Phospholipid transfer protein (PLTP), Equus caballus

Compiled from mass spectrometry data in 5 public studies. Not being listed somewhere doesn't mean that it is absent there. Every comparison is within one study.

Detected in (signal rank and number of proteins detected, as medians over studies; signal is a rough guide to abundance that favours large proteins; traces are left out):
- synovial fluid	rank 72 of 420 (2 studies, 68 to 75)
- common digital extensor tendon	rank 1200 of 3800 (1 study)
- superficial digital flexor tendon	rank 1400 of 4600 (1 study)
- deep digital flexor tendon	rank 1400 of 3900 (1 study)
- articular cartilage	rank 1300 of 3000 (1 study)

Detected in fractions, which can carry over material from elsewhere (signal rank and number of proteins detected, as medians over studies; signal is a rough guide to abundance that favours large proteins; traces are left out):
- synovial fluid, depleted of abundant proteins	rank 41 of 280 (1 study)
- blood plasma, depleted of abundant proteins	rank 160 of 930 (1 study)